== Spinal cord lipids of mice with oligodendrocyte Myrf deletion versus Cre-negative controls, 18 weeks after tamoxifen ==

Plp1-iCKO-Myrf mice lose Myrf in mature oligodendrocytes after tamoxifen activates Cre. Myrf is needed to sustain myelin, so these mice go through demyelination and later remyelination. Whole spinal cords from Cre-positive mice and from Cre-negative controls, both on control chow, were compared 18 weeks after tamoxifen.

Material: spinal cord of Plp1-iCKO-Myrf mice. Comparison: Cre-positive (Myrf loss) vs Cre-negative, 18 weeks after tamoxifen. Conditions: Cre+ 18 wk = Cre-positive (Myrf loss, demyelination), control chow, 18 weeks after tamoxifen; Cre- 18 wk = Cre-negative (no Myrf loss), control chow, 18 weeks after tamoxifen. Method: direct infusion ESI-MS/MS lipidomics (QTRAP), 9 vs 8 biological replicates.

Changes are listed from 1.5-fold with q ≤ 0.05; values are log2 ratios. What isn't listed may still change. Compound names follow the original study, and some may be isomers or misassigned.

Of 275 compounds tested, 16 were higher and 102 lower in “Cre+ 18 wk” than in “Cre- 18 wk”.

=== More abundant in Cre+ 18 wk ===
compound	log2 fold change	replicates agreeing
PC 32:2	+2.5	6/6
PS O-38:4	+1.6	9/9
PC 34:4	+1.5	9/9
PE 36:5	+1.3	9/9
PA 40:6	+1.3	9/9
PC O-36:4	+1.3	9/9
PC 36:5	+1.2	9/9
PC 34:3	+1.2	9/9
PE 34:3	+1.2	9/9
PC 32:1	+1.0	9/9
LPC 20:4	+0.9	9/9
PC O-38:5	+0.8	9/9
PS 34:2	+0.7	9/9
PS 36:4	+0.7	9/9
SM 18:1;O2/16:0	+0.7	9/9
SM with a 16:1 acyl chain	+0.6	9/9

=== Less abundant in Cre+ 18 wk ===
metabolite	log2 fold change	replicates agreeing
PC 38:2	-4.6	4/4
PA 38:2	-4.1	9/9
PE O-38:1	-3.6	9/9
PE O-40:2	-3.5	9/9
PE O-38:2	-3.5	9/9
PE 38:2	-3.2	9/9
PI 38:0	-3.2	5/5
PA 32:0	-3.2	8/8
PE O-38:3	-3.1	9/9
PE O-40:3	-3.1	9/9
PE 40:2	-2.8	9/9
PC O-38:3	-2.8	9/9
PS 38:1	-2.8	9/9
PC O-38:2	-2.7	9/9
PE 38:1	-2.6	9/9
LPC 20:1	-2.6	9/9
LPE 20:1	-2.5	9/9
PA 34:1	-2.5	9/9
PS 38:2	-2.4	9/9
PE O-36:0	-2.4	6/6
PE 40:5	-2.4	9/9
PA 38:5	-2.3	9/9
PI 40:2	-2.2	9/9
PE O-36:1	-2.1	9/9
SM 18:1;O2/22:1	-2.1	9/9
PC O-40:3	-2.0	9/9
PC O-40:2	-2.0	9/9
PI 40:5	-1.9	9/9
PC 38:1	-1.9	9/9
PE 42:5	-1.8	9/9
PC 40:2	-1.8	9/9
PA 36:2	-1.8	9/9
PE O-36:2	-1.8	9/9
PC 44:7	-1.7	6/6
PC O-36:2	-1.7	9/9
PS 42:7	-1.6	9/9
PA 36:4	-1.6	9/9
PI 38:1	-1.6	9/9
PC 44:9	-1.6	9/9
PE O-34:2	-1.6	9/9
PC O-34:2	-1.6	9/9
PI 40:3	-1.5	6/6
PS O-38:2	-1.5	9/9
DSM 24:0	-1.5	9/9
LPC 20:0	-1.5	9/9
PE O-34:1	-1.5	9/9
PE 40:3	-1.5	8/8
LPE 20:2	-1.5	7/8
PA 36:3	-1.4	7/7
PE 44:7	-1.4	8/9
PC 40:3	-1.4	8/8
PS O-38:1	-1.4	9/9
PC 42:2	-1.4	9/9
PA 32:1	-1.4	8/9
PC 42:9	-1.4	9/9
PA 34:2	-1.4	9/9
PS 40:2	-1.3	9/9
PC 44:2	-1.3	9/9
PS O-40:2	-1.3	9/9
PE 42:2	-1.3	9/9
PE 40:8	-1.3	9/9
PS 40:3	-1.2	9/9
PE O-36:3	-1.2	9/9
PE 42:7	-1.2	9/9
PE O-32:1	-1.2	9/9
PI 38:2	-1.1	9/9
SM 18:1;O2/24:1	-1.1	9/9
PC 42:5	-1.1	9/9
PI 40:1	-1.1	7/7
PE O-40:5	-1.1	9/9
PA 38:4	-1.1	9/9
PE O-40:4	-1.1	9/9
PE 36:1	-1.0	9/9
PS O-36:2	-1.0	8/9
PC 42:7	-1.0	9/9
PS 36:2	-1.0	9/9
PE 44:2	-1.0	7/7
PE 36:2	-1.0	9/9
PI 38:5	-1.0	9/9
PC 44:8	-1.0	9/9
PC 40:5	-0.9	9/9
PS 42:9	-0.9	9/9
PC 36:2	-0.9	9/9
PC O-38:1	-0.9	9/9
PS 36:1	-0.9	9/9
PC O-36:3	-0.9	9/9
PS 40:8	-0.9	9/9
PC 44:4	-0.8	8/9
LPE 18:1	-0.8	9/9
LPE 16:0	-0.8	9/9
PC 36:1	-0.7	9/9
PC 42:4	-0.7	9/9
PC 42:8	-0.7	9/9
PS 40:1	-0.7	9/9
PE O-40:6	-0.7	9/9
SM 18:1;O2/18:0	-0.7	9/9
PE 42:8	-0.7	9/9
PS 44:10	-0.7	9/9
PC 40:8	-0.6	9/9
PC 42:3	-0.6	8/9
PE 38:3	-0.6	9/9
SM 18:1;O2/24:0	-0.6	9/9

Myelin-associated ether PE species and long-chain species such as PC 38:2, PA 38:2 and PE 38:2 remain strongly reduced. Polyunsaturated species such as PC 34:4, PC 36:5 and PE 36:5 are modestly higher. Whole-tissue composition shifts as myelin is lost, so these changes partly reflect altered tissue makeup.